# HXT2, High-affinity glucose transporter HXT2 in Saccharomyces cerevisiae [P23585]

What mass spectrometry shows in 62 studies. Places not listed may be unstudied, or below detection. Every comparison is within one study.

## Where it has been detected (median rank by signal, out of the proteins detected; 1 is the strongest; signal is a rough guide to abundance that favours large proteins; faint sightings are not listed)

- cultured cells | no. 1400 of 3300 (46 studies, middle half 950 to 1800)

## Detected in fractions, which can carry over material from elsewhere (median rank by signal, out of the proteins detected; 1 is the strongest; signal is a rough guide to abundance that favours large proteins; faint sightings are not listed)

- cultured cells, vacuolar membrane | no. 220 of 2600 (1 study)
- cultured cells, pellet fraction (high molecular weight complexes) | no. 200 of 830 (1 study)
- cultured cells, 12,000 g pellet | no. 440 of 3600 (1 study)
- cultured cells, 6,000 g pellet | no. 530 of 4000 (1 study)
- cultured cells, insoluble fraction | no. 560 of 3200 (2 studies, 450 to 670)
- cultured cells, mitochondria | no. 550 of 3000 (3 studies, 490 to 590)
- cultured cells, vacuoles | no. 490 of 2100 (1 study)
- cultured cells, 1,000 g pellet | no. 680 of 3900 (1 study)
- cultured cells, 3,000 g pellet | no. 760 of 3900 (1 study)
- cultured cells, chromatin | no. 910 of 4300 (2 studies, 790 to 1000)
- cultured cells, 24,000 g pellet | no. 960 of 3400 (1 study)

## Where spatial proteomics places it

- plasma membrane | yeast cells

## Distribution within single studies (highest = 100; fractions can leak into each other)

- fractions of cultured cells: 6,000 g pellet 100, 12,000 g pellet 87, 3,000 g pellet 74, 1,000 g pellet 72, down to 78,000 g pellet 5

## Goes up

- 42 °C for 30 min vs 25 °C, control strain — Saccharomyces cerevisiae anchor-away strain cells — 1.6-fold (n=3)
- 2 h recovery vs YPE growth, wild type — Saccharomyces cerevisiae cells — 2.2-fold (n=3)
- 2 h glycerol at 37°C vs glucose, wild type — Saccharomyces cerevisiae BY4741 cells — 2.9-fold (n=4)

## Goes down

- rpn4 deletion vs wild type, both untreated — wild-type Saccharomyces cerevisiae cells grown in SCD medium — 1.7-fold (n=4)
- nitrogen limitation (C/N 30) vs carbon limitation — Saccharomyces cerevisiae chemostat cultures at dilution rate 0.2 per hour — 2.6-fold (n=2)
- nitrogen limitation (C/N 50) vs carbon limitation — Saccharomyces cerevisiae chemostat cultures at dilution rate 0.2 per hour — 3.2-fold (n=2)
- nitrogen limitation (C/N 115) vs carbon limitation — Saccharomyces cerevisiae chemostat cultures at dilution rate 0.2 per hour — 4.7-fold (n=2)
- two-compartment scale-down system with glucose gradients vs single well-mixed chemostat — glucose-limited chemostat cultures of Saccharomyces cerevisiae CEN.PK113-7D — 1.7-fold (n=18)
- Zeocin vs untreated, in wild-type cells — chromatin fraction of alpha-factor G1-arrested Saccharomyces cerevisiae cells — 1.6-fold (n=3)
- 42 °C for 60 min vs 25 °C, Hsf1-depleted Msn2/4-deleted cells — Saccharomyces cerevisiae cells — 2.9-fold (n=3)
- 37 °C for 60 min vs 25 °C, Hsf1-depleted Msn2/4-deleted cells — Saccharomyces cerevisiae cells — 3-fold (n=3)
- Hsf1 depletion with Msn2/Msn4 deletion vs control strain, at 37 °C for 30 min — Saccharomyces cerevisiae anchor-away strain cells — 1.5-fold (n=3)
- Hsf1 depletion with Msn2/Msn4 deletion vs control strain, at 42 °C for 30 min — Saccharomyces cerevisiae anchor-away strain cells — 1.5-fold (n=3)
- 5 h vs 0 h in sporulation medium — diploid SK1 budding yeast cells — 1.5-fold (n=3)
- 10 h vs 0 h in sporulation medium — diploid SK1 budding yeast cells — 2.1-fold (n=3)
- ubc4 deletion vs wild type — exponentially growing Saccharomyces cerevisiae W303 cells in YEPD medium at 25 °C — 1.4-fold (n=3)
- 41°C for 4 h vs 25°C, in wild-type — Saccharomyces cerevisiae BY4741 cells grown in YPD — 7.1-fold (n=3)
- desiccated and rehydrated soluble fraction vs total lysate — clarified lysate of Saccharomyces cerevisiae BY4742 cells from log-phase culture — 5.8-fold (n=3)
- 2 ug/ml tunicamycin (3 h) vs untreated — whole-cell homogenate of Saccharomyces cerevisiae (strain SSY122) cells grown in SCD medium — 1.9-fold (n=3)
- 37 °C vs 23 °C in wild type — mitochondria isolated from Saccharomyces cerevisiae YPH499 cells — 8.2-fold (n=4)

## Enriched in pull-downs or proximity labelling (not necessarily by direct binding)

- His-Hsc82 pull-down vs untagged strain pull-down — cobalt-affinity pull-downs from UV-irradiated Saccharomyces cerevisiae W303 cells — 3-fold (n=3)
- Mcm4-GFP pull-down vs untagged control, both with MMS — GFP-trap pull-downs from Saccharomyces cerevisiae W303 cells — quantified only in Mcm4-GFP, MMS (n=3)

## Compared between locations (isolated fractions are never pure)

- pellet vs supernatant fraction, unstressed — high-speed sedimentation fractions of cross-linked lysate of Saccharomyces cerevisiae cells expressing Myc-tagged Tpk3 — quantified only in pellet unstressed (n=3)
- Elo3-isolated ER membranes vs whole cell lysate — Saccharomyces cerevisiae cells expressing Elo3 bait grown in SCD complete medium — 4.4-fold higher (n=3)
- Rtn1-isolated ER membranes vs whole cell lysate — Saccharomyces cerevisiae cells expressing Rtn1 bait grown in SCD complete medium — 4.3-fold higher (n=3)

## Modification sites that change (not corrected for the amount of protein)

- S11 phosphorylation (P23585): PKA inhibitor vs untreated, in exponential growth — Saccharomyces cerevisiae cells grown in SD medium — 5-fold higher (n=3)
- S11 phosphorylation (P23585): heat shock vs exponential growth, both untreated — Saccharomyces cerevisiae cells grown in SD medium — 27-fold higher (n=3)
- S17 phosphorylation (P23585): starvation vs exponential growth — Saccharomyces cerevisiae BY4741 cells — 11-fold lower (n=2)
- S17 and/or S20 phosphorylation (P23585): heat shock vs exponential growth, both untreated — Saccharomyces cerevisiae cells grown in SD medium — 2.5-fold higher (n=3)
- S20 phosphorylation (P23585): starvation vs exponential growth — Saccharomyces cerevisiae BY4741 cells — quantified only in Exponential (n=2)
- S32 phosphorylation (P23585): starvation vs exponential growth — Saccharomyces cerevisiae BY4741 cells — quantified only in Exponential (n=2)
- T16 phosphorylation (P23585): rapamycin for 1 h vs untreated, in npr1 deletion cells — Saccharomyces cerevisiae cells grown in synthetic dextrose complete medium — 1.5-fold lower (n=3)
- T16 phosphorylation (P23585): heat shock vs exponential growth, both untreated — Saccharomyces cerevisiae cells grown in SD medium — 5-fold higher (n=3)
- T29 phosphorylation (P23585): starvation vs exponential growth — Saccharomyces cerevisiae BY4741 cells — quantified only in Exponential (n=2)